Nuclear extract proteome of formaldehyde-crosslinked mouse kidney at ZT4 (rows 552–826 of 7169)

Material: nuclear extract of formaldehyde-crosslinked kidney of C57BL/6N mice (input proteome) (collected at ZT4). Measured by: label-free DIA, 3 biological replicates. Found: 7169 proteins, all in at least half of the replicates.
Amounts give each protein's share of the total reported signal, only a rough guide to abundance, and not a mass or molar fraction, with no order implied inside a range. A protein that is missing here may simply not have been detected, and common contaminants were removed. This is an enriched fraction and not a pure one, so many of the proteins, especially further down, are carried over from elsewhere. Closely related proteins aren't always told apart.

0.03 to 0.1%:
Atp5f1d (ATP synthase F(1) complex subunit delta, mitochondrial) [Q9D3D9]: known location: mitochondrion; Cct2 (T-complex protein 1 subunit beta) [P80314]: known location: cytoplasm; Cmbl (Carboxymethylenebutenolidase homolog) [Q8R1G2]: known location: cytoplasm and cytosol; Fubp1 (Far upstream element-binding protein 1) [Q91WJ8]: known location: nucleus; Get3 (ATPase GET3) [O54984]: known location: cytoplasm and endoplasmic reticulum; Glod4 (Glyoxalase domain-containing protein 4) [Q9CPV4]: known location: mitochondrion; Hnrnpul2 (Heterogeneous nuclear ribonucleoprotein U-like protein 2) [Q00PI9]: known location: nucleus; Krt19 (Keratin, type I cytoskeletal 19) [P19001]; Lamtor5 (Ragulator complex protein LAMTOR5) [Q9D1L9]: known location: lysosome and cytoplasm; Ldhb (L-lactate dehydrogenase B chain) [P16125]: known location: cytoplasm and mitochondrion; Mrps14 (Small ribosomal subunit protein uS14m) [Q9CR88]: known location: mitochondrion; Mrps6 (Small ribosomal subunit protein bS6m) [P58064]: known location: mitochondrion; Mycbp (c-Myc-binding protein) [Q9EQS3]: known location: cytoplasm and nucleus; Myh1 (Myosin-1) [Q5SX40]: known location: cytoplasm and myofibril; Ndufs2 (NADH dehydrogenase [ubiquinone] iron-sulfur protein 2, mitochondrial) [Q91WD5]: known location: mitochondrion; Nono (Non-POU domain-containing octamer-binding protein) [Q99K48]: known location: nucleus and nucleolus; Phf5a (PHD finger-like domain-containing protein 5A) [P83870]: known location: nucleus; Pls3 (Plastin-3) [Q99K51]: known location: cytoplasm; Prdx2 (Peroxiredoxin-2) [Q61171]: known location: cytoplasm; Pycr3 (Pyrroline-5-carboxylate reductase 3) [Q9DCC4]: known location: cytoplasm.
Rbbp7 (Histone-binding protein RBBP7) [Q60973]: known location: nucleus; Rida (2-iminobutanoate/2-iminopropanoate deaminase) [P52760]: known location: cytoplasm and nucleus; Rps23 (Small ribosomal subunit protein uS12) [P62267]: known location: cytoplasm and cytosol; S100a9 (Protein S100-A9) [P31725]: known location: secreted and cytoplasm; Sri (Sorcin) [Q6P069]: known location: cytoplasm and sarcoplasmic reticulum membrane; Srsf9 (Serine/arginine-rich splicing factor 9) [Q9D0B0]: known location: nucleus; Vcp (Transitional endoplasmic reticulum ATPase) [Q01853]: known location: cytoplasm and cytosol.

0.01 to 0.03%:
Abat (4-aminobutyrate aminotransferase, mitochondrial) [P61922]: known location: mitochondrion; Abracl (Costars family protein ABRACL) [Q4KML4]; Acaa1b (3-ketoacyl-CoA thiolase B, peroxisomal) [Q8VCH0]: known location: peroxisome; Acadsb (Short/branched chain specific acyl-CoA dehydrogenase, mitochondrial) [Q9DBL1]: known location: mitochondrion; Acbd5 (Acyl-CoA-binding domain-containing protein 5) [Q5XG73]: known location: peroxisome; Acot2 (Acyl-coenzyme A thioesterase 2, mitochondrial) [Q9QYR9]: known location: mitochondrion; Acta1 (Actin, alpha skeletal muscle) [P68134]: known location: cytoplasm and cytoskeleton; Actr3 (Actin-related protein 3) [Q99JY9]: known location: cytoplasm and cytoskeleton; Ak1 (Adenylate kinase isoenzyme 1) [Q9R0Y5]: known location: cytoplasm; Akr1b7 (Aldo-keto reductase family 1 member B7) [P21300]: known location: cytoplasm.
Akr1b8 (Aldose reductase-related protein 2) [P45377]: known location: cytoplasm; Aldh7a1 (Alpha-aminoadipic semialdehyde dehydrogenase) [Q9DBF1]: known location: cytoplasm and cytosol; Amn (Protein amnionless) [Q99JB7]: known location: apical cell membrane and cell membrane; Ank3 (Ankyrin-3) [G5E8K5]: known location: cytoplasm and cytoskeleton; Anp32b (Acidic leucine-rich nuclear phosphoprotein 32 family member B) [Q9EST5]: known location: nucleus; Anp32e (Acidic leucine-rich nuclear phosphoprotein 32 family member E) [P97822]: known location: cytoplasm and nucleus; Anpep (Aminopeptidase N) [P97449]: known location: cell membrane; Anxa5 (Annexin A5) [P48036]; Ap2b1 (AP-2 complex subunit beta) [Q9DBG3]: known location: cell membrane and membrane; Aqp1 (Aquaporin-1) [Q02013]: known location: cell membrane.
Arglu1 (Arginine and glutamate-rich protein 1) [Q3UL36]: known location: nucleus and chromosome; Arpc3 (Actin-related protein 2/3 complex subunit 3) [Q9JM76]: known location: cytoplasm and cytoskeleton; Arpc4 (Actin-related protein 2/3 complex subunit 4) [P59999]: known location: cytoplasm and cytoskeleton; Atp1a1 (Sodium/potassium-transporting ATPase subunit alpha-1) [Q8VDN2]: known location: cell membrane and basolateral cell membrane; Atp4a (Potassium-transporting ATPase alpha chain 1) [Q64436]: known location: apical cell membrane; Atp5mf (ATP synthase F(0) complex subunit f, mitochondrial) [P56135]: known location: mitochondrion; Atp5pb (ATP synthase peripheral stalk subunit b, mitochondrial) [Q9CQQ7]: known location: mitochondrion; Atp6v0d1 (V-type proton ATPase subunit d 1) [P51863]: known location: membrane and lysosome; Auh (Methylglutaconyl-CoA hydratase, mitochondrial) [Q9JLZ3]: known location: mitochondrion; B2m (Beta-2-microglobulin) [P01887]: known location: secreted.
Bcat2 (Branched-chain-amino-acid aminotransferase, mitochondrial) [O35855]: known location: mitochondrion; Bdh1 (D-beta-hydroxybutyrate dehydrogenase, mitochondrial) [Q80XN0]: known location: mitochondrion; Blvra (Biliverdin reductase A) [Q9CY64]: known location: cytoplasm and cytosol; Ca1 (Carbonic anhydrase 1) [P13634]: known location: cytoplasm; Cald1 (Caldesmon 1) [E9QA15]; Capg (Macrophage-capping protein) [P24452]: known location: nucleus and cytoplasm; Capza1 (F-actin-capping protein subunit alpha-1) [P47753]: known location: cytoplasm and cytoskeleton; Cav1 (Caveolin-1) [P49817]: known location: Golgi and cell membrane; Cavin2 (Caveolae-associated protein 2) [Q63918]: known location: cytoplasm and cytosol; Ccdc47 (PAT complex subunit CCDC47) [Q9D024]: known location: endoplasmic reticulum and rough endoplasmic reticulum membrane.
Cct6b (T-complex protein 1 subunit zeta-2) [Q61390]: known location: cytoplasm; Cenpv (Centromere protein V) [Q9CXS4]: known location: chromosome and centromere; Chchd1 (Small ribosomal subunit protein mS37) [Q9CQA6]: known location: mitochondrion and nucleus; Ckmt1 (Creatine kinase U-type, mitochondrial) [P30275]: known location: mitochondrion; Clic1 (Chloride intracellular channel protein 1) [Q9Z1Q5]: known location: nucleus and cytoplasm; Clu (Clusterin) [Q06890]: known location: secreted and nucleus; Cnpy2 (Protein canopy homolog 2) [Q9QXT0]: known location: endoplasmic reticulum; Col15a1 (Collagen alpha-1(XV) chain) [O35206]: known location: secreted and extracellular space; Col4a3 (Collagen alpha-3(IV) chain) [Q9QZS0]: known location: secreted and extracellular space; Col6a2 (Collagen alpha-2(VI) chain) [Q02788]: known location: secreted and extracellular space.
Commd1 (COMM domain-containing protein 1) [Q8K4M5]: known location: nucleus and cytoplasm; Cope (Coatomer subunit epsilon) [O89079]: known location: cytoplasm and Golgi; Cops8 (COP9 signalosome complex subunit 8) [Q8VBV7]: known location: cytoplasm and nucleus; Coq9 (Ubiquinone biosynthesis protein COQ9, mitochondrial) [Q8K1Z0]: known location: mitochondrion; Crip2 (Cysteine-rich protein 2) [Q9DCT8]; Csnk2a1 (Casein kinase II subunit alpha) [Q60737]: known location: nucleus; Csrp2 (Cysteine and glycine-rich protein 2) [P97314]: known location: nucleus; Cstb (Cystatin-B) [Q62426]: known location: cytoplasm; Ctnnd1 (Catenin delta-1) [P30999]: known location: cell junction and adherens junction; Cubn (Cubilin) [Q9JLB4]: known location: apical cell membrane and cell membrane.
Dao (D-amino-acid oxidase) [P18894]: known location: peroxisome and cytoplasm; Ddx1 (ATP-dependent RNA helicase DDX1) [Q91VR5]: known location: nucleus and cytoplasm; Des (Desmin) [P31001]: known location: cytoplasm and myofibril; Dpysl2 (Dihydropyrimidinase-related protein 2) [O08553]: known location: cytoplasm and cytosol; Dync1li1 (Cytoplasmic dynein 1 light intermediate chain 1) [Q8R1Q8]: known location: cytoplasm and chromosome; Dynll1 (Dynein light chain 1, cytoplasmic) [P63168]: known location: cytoplasm and cytoskeleton; Echdc2 (Enoyl-CoA hydratase domain-containing protein 2, mitochondrial) [Q3TLP5]: known location: mitochondrion; Eef2 (Elongation factor 2) [P58252]: known location: cytoplasm and nucleus; Ehd4 (EH domain-containing protein 4) [Q9EQP2]: known location: early endosome membrane and recycling endosome membrane; Eif3g (Eukaryotic translation initiation factor 3 subunit G) [Q9Z1D1]: known location: cytoplasm and nucleus.
Eif3i (Eukaryotic translation initiation factor 3 subunit I) [Q9QZD9]: known location: cytoplasm; Eif3j1/Eif3j2 (Eukaryotic translation initiation factor 3 subunit J-A) [Q3UGC7]: known location: cytoplasm; Eif4a1 (Eukaryotic initiation factor 4A-I) [P60843]: known location: cytoplasm and perinuclear region; Eif4b (Eukaryotic translation initiation factor 4B) [Q8BGD9]; Elavl1 (ELAV-like protein 1) [P70372]: known location: cytoplasm and nucleus; Eloc (Elongin-C) [P83940]: known location: nucleus; Emc7 (Endoplasmic reticulum membrane protein complex subunit 7) [Q9EP72]: known location: endoplasmic reticulum; Erh (Enhancer of rudimentary homolog) [P84089]: known location: nucleus; Erp44 (Endoplasmic reticulum resident protein 44) [Q9D1Q6]: known location: endoplasmic reticulum; Fah (Fumarylacetoacetase) [P35505].
Fahd2a (Oxaloacetate tautomerase Fahd2a, mitochondrial) [Q3TC72]: known location: mitochondrion; Fam98b (Protein FAM98B) [Q80VD1]: known location: nucleus and cytoplasm; Farsa (Phenylalanine--tRNA ligase alpha subunit) [Q8C0C7]: known location: cytoplasm; Fech (Ferrochelatase, mitochondrial) [P22315]: known location: mitochondrion; Fgb (Fibrinogen beta chain) [Q8K0E8]: known location: secreted; Fhl1 (Four and a half LIM domains protein 1) [P97447]: known location: cytoplasm and nucleus; Fhl2 (Four and a half LIM domains protein 2) [O70433]: known location: cytoplasm and nucleus; Fkbp1a (Peptidyl-prolyl cis-trans isomerase FKBP1A) [P26883]: known location: cytoplasm and cytosol; Fmo1 (Flavin-containing monooxygenase 1) [P50285]: known location: endoplasmic reticulum; Fmo3 (Flavin-containing monooxygenase 3) [P97501]: known location: microsome membrane and endoplasmic reticulum.
Fus (RNA-binding protein FUS) [P56959]: known location: nucleus; Fxyd2 (Sodium/potassium-transporting ATPase subunit gamma) [Q04646]: known location: membrane; G3bp2 (Ras GTPase-activating protein-binding protein 2) [P97379]: known location: cytoplasm and stress granule; Gcdh (Glutaryl-CoA dehydrogenase, mitochondrial) [Q60759]: known location: mitochondrion; Gclm (Glutamate--cysteine ligase regulatory subunit) [O09172]; Ggt1 (Glutathione hydrolase 1 proenzyme) [Q60928]: known location: cell membrane; Gimap4 (GTPase IMAP family member 4) [Q99JY3]: known location: cytoplasm and cytosol; Gk (Glycerol kinase) [Q64516]: known location: mitochondrion and nucleus; Gls2 (Glutaminase liver isoform, mitochondrial) [Q571F8]: known location: mitochondrion; Glyctk (Glycerate kinase) [Q8QZY2]: known location: cytoplasm.
Gnb2 (Guanine nucleotide-binding protein G(I)/G(S)/G(T) subunit beta-2) [P62880]: known location: cytoplasm and perinuclear region; Golgb1 (Golgi autoantigen, golgin subfamily b, macrogolgin 1) [E9PVZ8]; Grpel1 (GrpE protein homolog 1, mitochondrial) [Q99LP6]: known location: mitochondrion; Gstm2 (Glutathione S-transferase Mu 2) [P15626]: known location: cytoplasm; Gstt3 (Glutathione S-transferase theta-3) [Q99L20]: known location: cytoplasm; H2ax (Histone H2AX) [P27661]: known location: nucleus and chromosome; Hagh (Hydroxyacylglutathione hydrolase, mitochondrial) [Q99KB8]: known location: mitochondrion and cytoplasm; Hdhd2 (Haloacid dehalogenase-like hydrolase domain-containing protein 2) [Q3UGR5]; Hgd (Homogentisate 1,2-dioxygenase) [O09173]; Hibch (3-hydroxyisobutyryl-CoA hydrolase, mitochondrial) [Q8QZS1]: known location: mitochondrion.
Hnrnpc (Heterogeneous nuclear ribonucleoproteins C1/C2) [Q9Z204]: known location: nucleus; Hnrnph2 (Heterogeneous nuclear ribonucleoprotein H2) [P70333]: known location: nucleus and nucleoplasm; Hnrnpm (Heterogeneous nuclear ribonucleoprotein M) [Q9D0E1]: known location: nucleus; Hspb1 (Heat shock protein beta-1) [P14602]: known location: cytoplasm and nucleus; Htra2 (Serine protease HTRA2, mitochondrial) [Q9JIY5]: known location: mitochondrion; Igfbp7 (Insulin-like growth factor-binding protein 7) [Q61581]: known location: secreted; Isoc2a (Isochorismatase domain-containing protein 2A) [P85094]: known location: cytoplasm and nucleus; Itga1 (Integrin alpha-1) [Q3V3R4]: known location: membrane; Itpa (Inosine triphosphate pyrophosphatase) [Q9D892]: known location: cytoplasm; Lgals3 (Galectin-3) [P16110]: known location: cytoplasm and nucleus.
Lima1 (LIM domain and actin-binding protein 1) [Q9ERG0]: known location: cytoplasm and cell junction; Lmnb1 (Lamin-B1) [P14733]: known location: nucleus; Lonp1 (Lon protease homolog, mitochondrial) [Q8CGK3]: known location: mitochondrion; Lsm8 (U6 snRNA-associated Sm-like protein LSm8) [Q6ZWM4]: known location: nucleus; Luc7l2 (Putative RNA-binding protein Luc7-like 2) [Q7TNC4]: known location: nucleus and nucleoplasm; Lyz2 (Lysozyme C-2) [P08905]: known location: secreted; Manf (Mesencephalic astrocyte-derived neurotrophic factor) [Q9CXI5]: known location: secreted and endoplasmic reticulum; Mapre2 (Microtubule-associated protein RP/EB family member 2) [Q8R001]: known location: cytoplasm and cytoskeleton; Mavs (Mitochondrial antiviral-signaling protein) [Q8VCF0]: known location: mitochondrion and peroxisome; Mcee (Methylmalonyl-CoA epimerase, mitochondrial) [Q9D1I5]: known location: mitochondrion.
Mecr (Enoyl-[acyl-carrier-protein] reductase, mitochondrial) [Q9DCS3]: known location: mitochondrion; Metap2 (Methionine aminopeptidase 2) [O08663]: known location: cytoplasm; Mmgt1 (ER membrane protein complex subunit 5) [Q8K273]: known location: endoplasmic reticulum and Golgi; Mpst (3-mercaptopyruvate sulfurtransferase) [Q99J99]: known location: cytoplasm and mitochondrion; Mrpl50 (Large ribosomal subunit protein mL50) [Q8VDT9]: known location: mitochondrion; Mrps34 (Small ribosomal subunit protein mS34) [Q9JIK9]: known location: mitochondrion; Msi2 (RNA-binding protein Musashi homolog 2) [Q920Q6]: known location: cytoplasm; Mtco2 (Cytochrome c oxidase subunit 2) [P00405]: known location: mitochondrion; Myh11 (Myosin-11) [O08638]: known location: melanosome and cytoplasm; Nap1l4 (Nucleosome assembly protein 1-like 4) [Q78ZA7]: known location: nucleus and cytoplasm.
Ndufa5 (NADH dehydrogenase [ubiquinone] 1 alpha subcomplex subunit 5) [Q9CPP6]: known location: mitochondrion; Ndufb5 (NADH dehydrogenase [ubiquinone] 1 beta subcomplex subunit 5, mitochondrial) [Q9CQH3]: known location: mitochondrion; Ndufb8 (NADH dehydrogenase [ubiquinone] 1 beta subcomplex subunit 8, mitochondrial) [Q9D6J5]: known location: mitochondrion; Ndufc2 (NADH dehydrogenase [ubiquinone] 1 subunit C2) [Q9CQ54]: known location: mitochondrion; Ndufs8 (NADH dehydrogenase [ubiquinone] iron-sulfur protein 8, mitochondrial) [Q8K3J1]: known location: mitochondrion; Ndufv3 (Isoform of Q8BK30, NADH dehydrogenase [ubiquinone] flavoprotein 3, mitochondrial) [Q3U422]; Nfs1 (Cysteine desulfurase) [Q9Z1J3]: known location: mitochondrion; Nfu1 (NFU1 iron-sulfur cluster scaffold homolog, mitochondrial) [Q9QZ23]: known location: mitochondrion and cytoplasm; Nid1 (Nidogen-1) [P10493]: known location: secreted and extracellular space; Nipsnap2 (Protein NipSnap homolog 2) [O55126]: known location: mitochondrion and cytoplasm.
Nucb1 (Nucleobindin-1) [Q02819]: known location: Golgi and cytoplasm; Nup54 (Nuclear pore complex protein Nup54) [Q8BTS4]: known location: nucleus and nuclear pore complex; Ostf1 (Osteoclast-stimulating factor 1) [Q62422]: known location: cytoplasm; Pabpn1 (Polyadenylate-binding protein 2) [Q8CCS6]: known location: cytoplasm and nucleus; Pawr (PRKC apoptosis WT1 regulator protein) [Q925B0]: known location: cytoplasm and nucleus; Pcbp1 (Poly(rC)-binding protein 1) [P60335]: known location: nucleus and cytoplasm; Pccb (Propionyl-CoA carboxylase beta chain, mitochondrial) [Q99MN9]: known location: mitochondrion; Pcyt1a (Choline-phosphate cytidylyltransferase A) [P49586]: known location: cytoplasm and cytosol; Pdcd10 (Programmed cell death protein 10) [Q8VE70]: known location: cytoplasm and Golgi; Pdia4 (Protein disulfide-isomerase A4) [P08003]: known location: endoplasmic reticulum and melanosome.
Pdlim2 (PDZ and LIM domain protein 2) [Q8R1G6]: known location: cytoplasm and cytoskeleton; Pdlim5 (PDZ and LIM domain protein 5) [Q8CI51]: known location: postsynaptic density and presynapse; Pdzd11 (PDZ domain-containing protein 11) [Q9CZG9]: known location: cytoplasm and cell junction; Pex14 (Peroxisomal membrane protein PEX14) [Q9R0A0]: known location: peroxisome; Pgls (6-phosphogluconolactonase) [Q9CQ60]: known location: cytoplasm; Phyh (Phytanoyl-CoA dioxygenase, peroxisomal) [O35386]: known location: peroxisome; Ppp1cb (Serine/threonine-protein phosphatase PP1-beta catalytic subunit) [P62141]: known location: cytoplasm and nucleus; Prdx6 (Peroxiredoxin-6) [O08709]: known location: cytoplasm and lysosome; Psma1 (Proteasome subunit alpha type-1) [Q9R1P4]: known location: cytoplasm and nucleus; Psma6 (Proteasome subunit alpha type-6) [Q9QUM9]: known location: cytoplasm and nucleus.
Psmb1 (Proteasome subunit beta type-1) [O09061]: known location: cytoplasm and nucleus; Psmd11 (26S proteasome non-ATPase regulatory subunit 11) [Q8BG32]; Pxn (Paxillin) [Q8VI36]: known location: cytoplasm and cytoskeleton; Rab1a (Ras-related protein Rab-1A) [P62821]: known location: Golgi and endoplasmic reticulum; Rab1b (Ras-related protein Rab-1B) [Q9D1G1]: known location: cytoplasm and membrane; Rab7a (Ras-related protein Rab-7a) [P51150]: known location: cytoplasmic vesicle and phagosome membrane; Rack1 (Small ribosomal subunit protein RACK1) [P68040]: known location: cell membrane and cytoplasm; Rbm14 (RNA-binding protein 14) [Q8C2Q3]: known location: nucleus and nucleolus; Rdx (Radixin) [P26043]: known location: cell membrane and cytoplasm; Rpl15 (Large ribosomal subunit protein eL15) [Q9CZM2]: known location: cytoplasm.
Rpl21 (Large ribosomal subunit protein eL21) [O09167]: known location: cytoplasm and cytosol; Rpl29 (Large ribosomal subunit protein eL29) [P47915]: known location: cytoplasm; Rpl37a (Large ribosomal subunit protein eL43) [P61514]: known location: cytoplasm; Rpl38 (Large ribosomal subunit protein eL38) [Q9JJI8]: known location: cytoplasm; Rpl4 (Large ribosomal subunit protein uL4) [Q9D8E6]: known location: cytoplasm; Rpl6 (Large ribosomal subunit protein eL6) [P47911]: known location: cytoplasm and cytosol; Rpl7 (Large ribosomal subunit protein uL30) [P14148]: known location: cytoplasm; Rpn1 (Dolichyl-diphosphooligosaccharide--protein glycosyltransferase subunit 1) [Q91YQ5]: known location: endoplasmic reticulum; Rps16 (Small ribosomal subunit protein uS9) [P14131]: known location: cytoplasm and nucleus; Rps27l (Small ribosomal subunit protein eS27-like) [Q6ZWY3].
Rps6 (Small ribosomal subunit protein eS6) [P62754]: known location: cytoplasm and nucleus; Rrbp1 (Ribosome-binding protein 1) [Q99PL5]: known location: endoplasmic reticulum; RTRAF (RNA transcription, translation and transport factor protein) [Q9CQE8]: known location: nucleus and cytoplasm; Samm50 (Sorting and assembly machinery component 50 homolog) [Q8BGH2]: known location: mitochondrion and cytoplasm; Sec31a (Protein transport protein Sec31A) [Q3UPL0]: known location: cytoplasm and cytoplasmic vesicle; Selenbp1 (Methanethiol oxidase) [P17563]: known location: nucleus and cytoplasm; Serpina3k (Serine protease inhibitor A3K) [P07759]: known location: secreted; Sf3a1 (Splicing factor 3A subunit 1) [Q8K4Z5]: known location: nucleus; Sf3a2 (Splicing factor 3A subunit 2) [Q62203]: known location: nucleus; Sf3b2 (Splicing factor 3B subunit 2) [Q3UJB0]: known location: nucleus.
Sf3b4 (Splicing factor 3B subunit 4) [Q8QZY9]: known location: nucleus; Skp1 (S-phase kinase-associated protein 1) [Q9WTX5]; Slc27a2 (Long-chain fatty acid transport protein 2) [O35488]: known location: endoplasmic reticulum and peroxisome; Snrpa1 (U2 small nuclear ribonucleoprotein A') [P57784]: known location: nucleus; Snrpb2 (U2 small nuclear ribonucleoprotein B'') [Q9CQI7]: known location: nucleus; Snrpf (Small nuclear ribonucleoprotein F) [P62307]: known location: cytoplasm and cytosol; Snx1 (Sorting nexin-1) [Q9WV80]: known location: endosome membrane and Golgi; Snx12 (Sorting nexin-12) [O70493]: known location: membrane; Snx2 (Sorting nexin-2) [Q9CWK8]: known location: early endosome membrane and cell projection; Snx6 (Sorting nexin-6) [Q6P8X1]: known location: early endosome membrane and cytoplasmic vesicle.
Snx9 (Sorting nexin-9) [Q91VH2]: known location: cytoplasmic vesicle membrane and cell membrane; Srrm2 (Serine/arginine repetitive matrix protein 2) [Q8BTI8]: known location: nucleus; St13 (Hsc70-interacting protein) [Q99L47]: known location: cytoplasm; Stam (Signal transducing adapter molecule 1) [P70297]: known location: cytoplasm and early endosome membrane; Stx4 (Syntaxin-4) [P70452]: known location: cell membrane and cell projection; Supt6h (Transcription elongation factor SPT6) [Q62383]: known location: nucleus; Swap70 (Switch-associated protein 70) [Q6A028]: known location: cytoplasm and cell membrane; Syncrip (Heterogeneous nuclear ribonucleoprotein Q) [Q7TMK9]: known location: nucleus and nucleoplasm; Taco1 (Translational activator of cytochrome c oxidase 1) [Q8K0Z7]: known location: mitochondrion; Tardbp (TAR DNA-binding protein 43) [Q921F2]: known location: nucleus and cytoplasm.
Tf (Serotransferrin) [Q921I1]: known location: secreted; Tgm2 (Protein-glutamine gamma-glutamyltransferase 2) [P21981]: known location: cytoplasm and cytosol; Timm8a1 (Mitochondrial import inner membrane translocase subunit Tim8 A) [Q9WVA2]: known location: mitochondrion; Tkt (Transketolase) [P40142]; Tln1 (Talin-1) [P26039]: known location: cell projection and ruffle membrane; Tpm2 (Tropomyosin beta chain) [P58774]: known location: cytoplasm and cytoskeleton; Tpmt (Thiopurine S-methyltransferase) [O55060]: known location: cytoplasm; Tpr (Nucleoprotein TPR) [F6ZDS4]: known location: nucleus and nuclear pore complex; Trap1 (Heat shock protein 75 kDa, mitochondrial) [Q9CQN1]: known location: mitochondrion; Triobp (TRIO and F-actin-binding protein) [Q99KW3]: known location: nucleus and cytoplasm.
Tst (Thiosulfate sulfurtransferase) [P52196]: known location: mitochondrion; Tubb3 (Tubulin beta-3 chain) [Q9ERD7]: known location: cytoplasm and cytoskeleton; Txndc17 (Thioredoxin domain-containing protein 17) [Q9CQM5]: known location: cytoplasm; U2af1 (Splicing factor U2AF 35 kDa subunit) [Q9D883]: known location: nucleus; U2af2 (Splicing factor U2AF 65 kDa subunit) [P26369]: known location: nucleus; Ube2d3 (Ubiquitin-conjugating enzyme E2 D3) [P61079]: known location: cell membrane and endosome membrane; Ube2i (SUMO-conjugating enzyme UBC9) [P63280]: known location: nucleus and cytoplasm; Ubqln1 (Ubiquilin-1) [Q8R317]: known location: nucleus and cytoplasm; Ugp2 (UTP--glucose-1-phosphate uridylyltransferase) [Q91ZJ5]: known location: cytoplasm; Ugt1a5 (UDP-glucuronosyltransferase) [B2RT14].
Ugt1a7 (UDP-glucuronosyltransferase 1A7) [Q6ZQM8]: known location: endoplasmic reticulum; Uso1 (General vesicular transport factor p115) [Q9Z1Z0]: known location: cytoplasm and cytosol; Vdac2 (Non-selective voltage-gated ion channel VDAC2) [Q60930]: known location: mitochondrion and membrane; Wbp11 (WW domain-binding protein 11) [Q923D5]: known location: nucleus and cytoplasm; Ywhab (14-3-3 protein beta/alpha) [Q9CQV8]: known location: cytoplasm and melanosome; Ywhag (14-3-3 protein gamma) [P61982]: known location: cytoplasm and cytosol; Ywhaq (14-3-3 protein theta) [P68254]: known location: cytoplasm; Zyx (Zyxin) [Q62523]: known location: cytoplasm and cytoskeleton.